Title: Protein content of brain microvessels from post-mortem human cortex of children and young adults [1-356 of 6056]

Small blood vessels were isolated from frozen post-mortem human cortex. The tissue was homogenized, spun through dense dextran to remove myelin, and caught on a 40 µm mesh. Such microvessel preparations consist mainly of brain endothelial cells, which form the blood–brain barrier, together with their basement membrane, pericytes and smooth muscle of small arterioles. The donors here range from about 4 to 30 years of age.

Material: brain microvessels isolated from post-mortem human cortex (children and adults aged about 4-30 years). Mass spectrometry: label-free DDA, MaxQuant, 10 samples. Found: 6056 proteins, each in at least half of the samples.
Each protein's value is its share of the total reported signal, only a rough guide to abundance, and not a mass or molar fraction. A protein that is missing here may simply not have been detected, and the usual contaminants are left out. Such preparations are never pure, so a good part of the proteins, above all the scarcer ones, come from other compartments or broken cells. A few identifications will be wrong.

HSPG2: 49000 ppm, known location: secreted and extracellular space
ACTG1: 42000 ppm, known location: cytoplasm and cytoskeleton
MYH9: 26000 ppm, known location: cytoplasm and cytoskeleton
VIM: 22000 ppm, known location: cytoplasm and cytoskeleton
LAMB2: 22000 ppm, known location: secreted and extracellular space
TUBA1B: 21000 ppm, known location: cytoplasm and cytoskeleton
H4C1: 20000 ppm, known location: nucleus and chromosome
MYH11: 17000 ppm, known location: melanosome
TUBB2B: 16000 ppm, known location: cytoplasm and cytoskeleton
ACTA2: 15000 ppm, known location: cytoplasm and cytoskeleton
H3-3A: 15000 ppm, known location: nucleus and chromosome
COL4A1: 14000 ppm, known location: secreted and extracellular space
TINAGL1: 14000 ppm, known location: secreted
FLNA: 13000 ppm, known location: cytoplasm and cell cortex
COL6A3: 13000 ppm, known location: secreted and extracellular space
H2AC6: 12000 ppm, known location: nucleus and chromosome
H2BC14/H2BC15/H2BC9/…: 12000 ppm, known location: nucleus and chromosome
SPTAN1: 12000 ppm, known location: cytoplasm and cytoskeleton
SPTBN1: 12000 ppm, known location: cytoplasm and cytoskeleton
LAMC1: 11000 ppm, known location: secreted and extracellular space
COL4A2: 11000 ppm, known location: secreted and extracellular space
LAMA5: 10000 ppm, known location: secreted and extracellular space
PLEC: 9200 ppm, known location: cytoplasm and cytoskeleton
MBP: 9000 ppm, known location: myelin membrane and nucleus
AGRN: 8700 ppm, known location: secreted and extracellular space
GFAP: 6700 ppm, known location: cytoplasm
LAMA2: 6700 ppm, known location: secreted and extracellular space
ACTN4: 6500 ppm, known location: nucleus and cytoplasm
LMNA: 5900 ppm, known location: nucleus and nucleoplasm
COL6A1: 5600 ppm, known location: secreted and extracellular space
CLTC: 5500 ppm, known location: cytoplasmic vesicle membrane and membrane
TGM2: 5000 ppm, known location: cytoplasm and cytosol
FN1: 4900 ppm, known location: secreted and extracellular space
COL18A1: 4900 ppm, known location: secreted and extracellular space
TUBB4B: 4600 ppm, known location: cytoplasm and cytoskeleton
CAVIN1: 4600 ppm, known location: membrane and caveola
NID1: 4500 ppm, known location: secreted and extracellular space
NID2: 4300 ppm, known location: secreted and extracellular space
HSPB1: 4300 ppm, known location: cytoplasm and nucleus
AHNAK: 4200 ppm, known location: nucleus
H1-4: 4100 ppm, known location: nucleus and chromosome
TLN1: 3900 ppm, known location: cell projection and ruffle membrane
DYNC1H1: 3900 ppm, known location: cytoplasm and cytoskeleton
PLP1: 3400 ppm, known location: cell membrane and myelin membrane
NEFL: 3300 ppm, known location: cell projection and axon
COL14A1: 3200 ppm, known location: secreted and extracellular space
BGN: 3100 ppm, known location: secreted and extracellular space
VCL: 3000 ppm, known location: cell membrane and cell junction
NEFM: 2900 ppm, known location: cytoplasm and cytoskeleton
COL6A2: 2900 ppm, known location: secreted and extracellular space
ACTN1: 2800 ppm, known location: cytoplasm and cytoskeleton
EEF1A1/EEF1A1P5: 2800 ppm, known location: cytoplasm and nucleus
ATP5F1B: 2800 ppm, known location: mitochondrion
HBD: 2800 ppm
ATP1A2: 2600 ppm, known location: membrane and cell membrane
ATP5F1A: 2600 ppm, known location: mitochondrion and cell membrane
SPTA1: 2600 ppm, known location: cytoplasm and cytoskeleton
ANXA2/ANXA2P2: 2500 ppm, known location: secreted and extracellular space
SLC2A1: 2400 ppm, known location: cell membrane and melanosome
CAV1: 2300 ppm, known location: Golgi and cell membrane
MYL6: 2300 ppm
TNS1: 2200 ppm
STXBP1: 2200 ppm, known location: cytoplasm and cytosol
FGB: 2100 ppm, known location: secreted
SYN1: 2100 ppm, known location: synapse and Golgi
CNP: 2100 ppm, known location: membrane and melanosome
MYL9: 2100 ppm, known location: cytoplasm and cytoskeleton
SPTB: 2100 ppm, known location: cytoplasm and cytoskeleton
MYO1C: 2100 ppm, known location: cytoplasm and nucleus
ATP1A3: 2000 ppm, known location: cell membrane
SLC25A6: 2000 ppm, known location: mitochondrion and membrane
ANXA6: 2000 ppm, known location: cytoplasm and melanosome
GSN: 1900 ppm, known location: cytoplasm and cytoskeleton
VWF: 1900 ppm, known location: secreted and extracellular space
ITGB1: 1900 ppm, known location: cell membrane and cell projection
H3-7: 1900 ppm, known location: nucleus and chromosome
HSPA8: 1900 ppm, known location: cytoplasm and melanosome
TUBB: 1900 ppm, known location: cytoplasm and cytoskeleton
COL1A2: 1900 ppm, known location: secreted and extracellular space
CALM3/CALM2/CALM1: 1800 ppm, known location: cytoplasm and cytoskeleton
EHD2: 1800 ppm, known location: cell membrane and membrane
FGA: 1800 ppm, known location: secreted
HBB: 1800 ppm
FBN1: 1700 ppm, known location: secreted and extracellular space
VWA1: 1700 ppm, known location: secreted and extracellular space
CYB5R3: 1700 ppm, known location: endoplasmic reticulum and mitochondrion
FGG: 1700 ppm, known location: secreted
HNRNPM: 1600 ppm, known location: nucleus and nucleolus
DPYSL2: 1600 ppm, known location: cytoplasm and cytosol
TPM1: 1600 ppm
CANX: 1500 ppm, known location: endoplasmic reticulum and mitochondrion
LAMA4: 1500 ppm, known location: secreted and extracellular space
ATIC: 1500 ppm, known location: cytoplasm and cytosol
UTRN: 1500 ppm, known location: postsynaptic cell membrane and cytoplasm
HSPA12B: 1500 ppm
ANXA5: 1500 ppm
LAMB1: 1500 ppm, known location: secreted and extracellular space
INA: 1500 ppm
AOC3: 1500 ppm, known location: cell membrane
HNRNPA2B1: 1400 ppm, known location: nucleus and nucleoplasm
ILK: 1400 ppm, known location: cell junction and focal adhesion
LMNB2: 1400 ppm, known location: nucleus
ITGA1: 1400 ppm, known location: membrane
ALB: 1400 ppm, known location: secreted
COL1A1: 1400 ppm, known location: secreted and extracellular space
TUBB4A: 1400 ppm, known location: cytoplasm and cytoskeleton
CTNNB1: 1300 ppm, known location: cytoplasm and nucleus
RPS27A: 1300 ppm, known location: cytoplasm and nucleus
PRELP: 1300 ppm, known location: secreted and extracellular space
TJP1: 1300 ppm, known location: cell membrane and cell junction
H1-0: 1300 ppm, known location: nucleus and chromosome
ANK1: 1300 ppm, known location: cytoplasm and cytoskeleton
GGT5: 1300 ppm, known location: membrane
MYH10: 1300 ppm, known location: cell projection and lamellipodium
EPHX1: 1300 ppm, known location: microsome membrane and endoplasmic reticulum
AP2B1: 1300 ppm, known location: cell membrane and membrane
CKB: 1300 ppm, known location: cytoplasm and cytosol
GNAI2: 1300 ppm, known location: cytoplasm and cytoskeleton
COL12A1: 1200 ppm, known location: secreted and extracellular space
SLC3A2: 1200 ppm, known location: apical cell membrane and cell membrane
AP2A1: 1200 ppm, known location: cell membrane and membrane
MYO1B: 1200 ppm
HNRNPK: 1200 ppm, known location: cytoplasm and nucleus
GNB2: 1200 ppm, known location: cytoplasm and perinuclear region
TUBB3: 1200 ppm, known location: cytoplasm and cytoskeleton
APOB: 1200 ppm, known location: cytoplasm and secreted
DES: 1200 ppm, known location: cytoplasm and myofibril
SLC25A3: 1200 ppm, known location: mitochondrion
YWHAG: 1200 ppm, known location: cytoplasm and cytosol
H2BC21/H2BC3/H2BC17/…: 1100 ppm, known location: nucleus and chromosome
GNB1: 1100 ppm
HNRNPU: 1100 ppm, known location: nucleus and chromosome
HADHA: 1100 ppm, known location: mitochondrion
MAP1B: 1100 ppm, known location: cytoplasm and cytoskeleton
ESYT1: 1000 ppm, known location: endoplasmic reticulum and cell membrane
STOM: 1000 ppm, known location: cell membrane and cytoplasm
ABCB1: 1000 ppm, known location: cell membrane and apical cell membrane
SORBS2: 1000 ppm, known location: cytoplasm and perinuclear region
BCAM: 1000 ppm, known location: cell membrane
SYT1: 990 ppm, known location: cytoplasmic vesicle and secretory vesicle membrane
TUBB8/TUBB8B: 990 ppm, known location: cytoplasm and cytoskeleton
CYFIP2: 980 ppm, known location: cytoplasm and nucleus
ITIH5: 980 ppm, known location: secreted
CRYAB: 970 ppm, known location: cytoplasm and nucleus
YWHAZ: 950 ppm, known location: cytoplasm and melanosome
HSP90AA1: 940 ppm, known location: nucleus and cytoplasm
YWHAE: 930 ppm, known location: nucleus and cytoplasm
MSH2: 930 ppm, known location: nucleus and chromosome
PDIA3: 930 ppm, known location: endoplasmic reticulum and melanosome
TNXB: 930 ppm, known location: secreted and extracellular space
H2AZ1/H2AZ2: 920 ppm, known location: nucleus and chromosome
VDAC2: 910 ppm, known location: mitochondrion and membrane
ATP2A2: 910 ppm, known location: endoplasmic reticulum and sarcoplasmic reticulum membrane
HNRNPH2: 900 ppm, known location: nucleus and nucleoplasm
EMILIN1: 900 ppm, known location: secreted and extracellular space
DNM1: 880 ppm, known location: cell membrane and membrane
CTNNA1: 880 ppm, known location: cytoplasm and cytoskeleton
TUBA1A: 880 ppm, known location: cytoplasm and cytoskeleton
CLU: 870 ppm, known location: secreted and cytoplasm
SPARCL1: 850 ppm, known location: secreted and extracellular space
SORBS3: 850 ppm, known location: cell junction and cytoplasm
HSPA5: 850 ppm, known location: endoplasmic reticulum and melanosome
MYOF: 850 ppm, known location: cell membrane and nucleus
AP2M1: 830 ppm, known location: cell membrane and membrane
NSF: 820 ppm, known location: cytoplasm
HSPA1B/HSPA1A: 820 ppm, known location: cytoplasm and cytoskeleton
CAMK2B: 820 ppm, known location: cytoplasm and cytoskeleton
VDAC1: 820 ppm, known location: mitochondrion and cell membrane
DPYSL5: 810 ppm, known location: cytoplasm
FLNB: 810 ppm, known location: cytoplasm and cell cortex
MACROH2A1: 810 ppm, known location: nucleus and chromosome
CA4: 810 ppm, known location: cell membrane
A2M: 810 ppm, known location: secreted
GAPDH: 780 ppm, known location: cytoplasm and cytosol
TUBB2A: 780 ppm, known location: cytoplasm and cytoskeleton
NCKAP1: 780 ppm, known location: cell membrane and cell projection
ATP1A1: 780 ppm, known location: cell membrane and basolateral cell membrane
IGHM: 770 ppm, known location: secreted and cell membrane
DHX9: 770 ppm, known location: nucleus and nucleoplasm
CNN1: 770 ppm
VCP: 770 ppm, known location: cytoplasm and cytosol
GLUD1/GLUD2: 770 ppm, known location: mitochondrion and endoplasmic reticulum
NEFH: 750 ppm, known location: cytoplasm and cytoskeleton
GANAB: 750 ppm, known location: endoplasmic reticulum and Golgi
BSG: 750 ppm, known location: melanosome and cell membrane
HSP90B1: 740 ppm, known location: endoplasmic reticulum and sarcoplasmic reticulum lumen
PHB1: 730 ppm, known location: mitochondrion and nucleus
RPL4: 730 ppm, known location: cytoplasm
ACTB: 730 ppm, known location: cytoplasm and cytoskeleton
DYNLL1: 730 ppm, known location: cytoplasm and cytoskeleton
CLPB: 720 ppm, known location: mitochondrion
GNAO1: 720 ppm, known location: cell membrane and membrane
CTNND1: 720 ppm, known location: cell junction and adherens junction
PYGB: 710 ppm
APOC3: 710 ppm, known location: secreted
CAMK2A: 700 ppm, known location: synapse and postsynaptic density
KANK3: 700 ppm
RPN1: 700 ppm, known location: endoplasmic reticulum and melanosome
NES: 690 ppm
MYLK: 690 ppm, known location: cytoplasm and cell projection
LAMA1: 690 ppm, known location: secreted and extracellular space
HNRNPA3: 680 ppm, known location: nucleus
MT-CO2: 680 ppm, known location: mitochondrion
PRKDC: 670 ppm, known location: nucleus and nucleolus
EPB41L3: 670 ppm
CALR: 670 ppm, known location: endoplasmic reticulum and cytoplasm
B2M: 670 ppm, known location: secreted and cell surface
ANK2: 660 ppm
CAVIN2: 650 ppm, known location: cytoplasm and cytosol
DCN: 650 ppm, known location: secreted and extracellular space
PHB2: 640 ppm, known location: mitochondrion and cytoplasm
MAOA: 640 ppm, known location: mitochondrion
RTN4: 630 ppm, known location: endoplasmic reticulum and cell membrane
ITGA6: 630 ppm, known location: cell membrane
ITGA7: 630 ppm, known location: membrane
RASIP1: 620 ppm, known location: cytoplasm and perinuclear region
IMMT: 610 ppm, known location: mitochondrion
ESYT2: 610 ppm, known location: cell membrane and endoplasmic reticulum
MATR3: 610 ppm, known location: nucleus
HK1: 590 ppm, known location: mitochondrion and cytoplasm
SEPTIN7: 590 ppm, known location: cytoplasm and chromosome
TUBA4A: 580 ppm, known location: cytoplasm and cytoskeleton
ATP2B4: 580 ppm, known location: cell membrane and cell projection
TCP1: 570 ppm, known location: cytoplasm and cytosol
HNRNPA1/HNRNPA1L3: 570 ppm, known location: nucleus and cytoplasm
TFRC: 560 ppm, known location: cell membrane and melanosome
ATP1B1: 550 ppm, known location: cell membrane and apical cell membrane
TPM2: 550 ppm, known location: cytoplasm and cytoskeleton
UQCRC2: 550 ppm, known location: mitochondrion
CCT3: 550 ppm, known location: cytoplasm
TNS2: 550 ppm, known location: cell junction and focal adhesion
MAP1A: 550 ppm
CALD1: 540 ppm, known location: cytoplasm and cytoskeleton
CAVIN3: 540 ppm, known location: cytoplasm and membrane
EEF2: 540 ppm, known location: cytoplasm and nucleus
TUFM: 530 ppm, known location: mitochondrion
NUMA1: 530 ppm, known location: nucleus and nucleoplasm
AP2A2: 520 ppm, known location: cell membrane and membrane
NDUFS1: 520 ppm, known location: mitochondrion
SYNM: 520 ppm, known location: cytoplasm and cytoskeleton
SLC1A2: 520 ppm, known location: cell membrane
ANPEP: 520 ppm, known location: cell membrane
LRP1: 520 ppm, known location: cell membrane and membrane
UQCRC1: 520 ppm, known location: mitochondrion
GNAS: 510 ppm, known location: cell membrane
PODXL: 510 ppm, known location: apical cell membrane and cell projection
PKM: 500 ppm, known location: cytoplasm and nucleus
FLNC: 500 ppm, known location: cytoplasm and membrane
ATP5PO: 500 ppm, known location: mitochondrion
PSAP: 500 ppm, known location: lysosome and secreted
MCAM: 500 ppm, known location: membrane
SH3GL2: 490 ppm, known location: cytoplasm and membrane
VSNL1: 490 ppm
EPB41L2: 490 ppm, known location: cytoplasm and cytoskeleton
C4BPA: 490 ppm, known location: secreted
HP1BP3: 490 ppm, known location: nucleus and chromosome
NPM1: 490 ppm, known location: nucleus and nucleolus
EPB42: 480 ppm, known location: cell membrane and cytoplasm
ALPL: 470 ppm, known location: cell membrane and extracellular vesicle membrane
OGN: 470 ppm, known location: secreted and extracellular space
RPS2: 470 ppm, known location: cytoplasm and nucleus
LIMS1: 470 ppm, known location: cell junction and focal adhesion
SFPQ: 470 ppm, known location: nucleus and cytoplasm
RPS3: 470 ppm, known location: cytoplasm and nucleus
NNT: 470 ppm, known location: mitochondrion
HSPD1: 460 ppm, known location: mitochondrion
RPLP0/RPLP0P6: 460 ppm, known location: nucleus and cytoplasm
RPL7: 450 ppm, known location: cytoplasm
RPS4X: 450 ppm, known location: cytoplasm and nucleus
SYN2: 450 ppm, known location: synapse
CAPZB: 450 ppm, known location: cytoplasm and cytoskeleton
MYL12B: 450 ppm
PURA: 450 ppm, known location: nucleus
RPL3: 450 ppm, known location: nucleus and nucleolus
DEFA1: 450 ppm, known location: secreted
RSU1: 450 ppm
SFN: 450 ppm, known location: cytoplasm and nucleus
IQGAP1: 450 ppm, known location: cell membrane and nucleus
HSP90AB1: 450 ppm, known location: cytoplasm and melanosome
HADHB: 440 ppm, known location: mitochondrion and endoplasmic reticulum
TMEM109: 440 ppm, known location: nucleus and endoplasmic reticulum
RPS9: 440 ppm, known location: cytoplasm and nucleus
HSPA9: 430 ppm, known location: mitochondrion and nucleus
LAMC3: 430 ppm, known location: secreted and extracellular space
TGFB1I1: 430 ppm, known location: cell junction and focal adhesion
LGALS1: 430 ppm, known location: secreted and extracellular space
KANK2: 430 ppm, known location: cytoplasm and mitochondrion
H2AX/H2AC1: 430 ppm, known location: nucleus and chromosome
MFAP4: 430 ppm, known location: secreted and extracellular space
PDLIM7: 430 ppm, known location: cytoplasm and cytoskeleton
HNRNPC: 420 ppm, known location: nucleus
ATP1B2: 420 ppm, known location: cell membrane
SEPTIN2: 420 ppm, known location: cytoplasm and cytoskeleton
TGFBI: 410 ppm, known location: secreted and extracellular space
LPP: 410 ppm, known location: nucleus and cytoplasm
HNRNPA0: 410 ppm, known location: nucleus
CCT6A: 410 ppm, known location: cytoplasm
SRSF1: 400 ppm, known location: cytoplasm and nucleus
SEPTIN11: 400 ppm, known location: cytoplasm and cytoskeleton
EIF4A2: 400 ppm
ANXA1: 400 ppm, known location: nucleus and cytoplasm
RPN2: 400 ppm, known location: endoplasmic reticulum
ATP5PB: 400 ppm, known location: mitochondrion
VDAC3: 400 ppm, known location: mitochondrion and membrane
TPM3: 400 ppm, known location: cytoplasm and cytoskeleton
RPS11: 390 ppm, known location: cytoplasm and nucleus
PRDX1: 390 ppm, known location: cytoplasm and melanosome
EIF3A: 390 ppm, known location: cytoplasm
LMNB1: 390 ppm, known location: nucleus
APOE: 390 ppm, known location: secreted and extracellular space
COX4I1: 390 ppm, known location: mitochondrion
PCYOX1: 390 ppm, known location: lysosome
RPS3A: 390 ppm, known location: cytoplasm and nucleus
DAG1: 390 ppm, known location: secreted and extracellular space
HNRNPH3: 380 ppm, known location: nucleus
ANXA7: 380 ppm
RPSA: 380 ppm, known location: cell membrane and cytoplasm
VAPA: 380 ppm, known location: endoplasmic reticulum and cell membrane
ATP6V1A: 380 ppm, known location: cytoplasm and cytosol
TPP1: 380 ppm, known location: lysosome and melanosome
TAGLN: 380 ppm, known location: cytoplasm
MACF1: 380 ppm
MSN: 380 ppm, known location: cell membrane and cytoplasm
WDR1: 370 ppm, known location: cytoplasm and cytoskeleton
LGALS3BP: 370 ppm, known location: secreted and extracellular space
PAPLN: 370 ppm, known location: secreted
DDX17: 370 ppm, known location: nucleus and nucleolus
PPP2R1A: 370 ppm, known location: cytoplasm and nucleus
PRPF8: 370 ppm, known location: nucleus
PDXK: 370 ppm, known location: cytoplasm and cytosol
CD81: 370 ppm, known location: cell membrane and basolateral cell membrane
RPL5: 360 ppm, known location: cytoplasm and nucleus
CD59: 360 ppm, known location: cell membrane and secreted
HSPA12A: 360 ppm, known location: cytoplasm and nucleus
SLC1A3: 360 ppm, known location: cell membrane
MAP2: 360 ppm, known location: cytoplasm and cytoskeleton
RPL7A: 360 ppm, known location: cytoplasm
HNRNPR: 360 ppm, known location: nucleus and microsome
CCT2: 360 ppm, known location: cytoplasm
HNRNPUL2: 360 ppm, known location: nucleus
HNRNPH1: 350 ppm, known location: nucleus and nucleoplasm
SLC25A11: 350 ppm, known location: mitochondrion
SQOR: 350 ppm, known location: mitochondrion
RPL10/RPL10L: 350 ppm, known location: cytoplasm
TMPO: 350 ppm, known location: nucleus and cytoplasm
RACK1: 350 ppm, known location: cell membrane and cytoplasm
ABCG2: 350 ppm, known location: cell membrane and apical cell membrane
NHERF2: 350 ppm, known location: endomembrane system and nucleus
EPB41L1: 350 ppm
CCT5: 350 ppm, known location: cytoplasm and cytoskeleton
HLA-A: 350 ppm, known location: cell membrane and endoplasmic reticulum
SYP: 350 ppm, known location: cytoplasmic vesicle and secretory vesicle
KPNB1: 350 ppm, known location: cytoplasm and nucleus
THY1: 350 ppm, known location: cell membrane
TRIM28: 350 ppm, known location: nucleus
MMRN2: 340 ppm, known location: secreted and extracellular space

The values are each protein's share of the total protein, not absolute amounts. Basement-membrane components and cytoskeletal proteins lead the list: the heparan sulfate proteoglycan perlecan (HSPG2), laminins (LAMB2, LAMC1, LAMA5), collagen IV alpha-1 and alpha-2, nidogens and agrin, alongside actin, myosin-9 and vimentin. Smooth-muscle myosin MYH11 and ACTA2 come from arteriolar segments. Myelin proteins (MBP, PLP1), GFAP and neurofilaments are carry-over from surrounding brain tissue, and hemoglobin and band 3 (SLC4A1) come from red cells trapped in the vessels.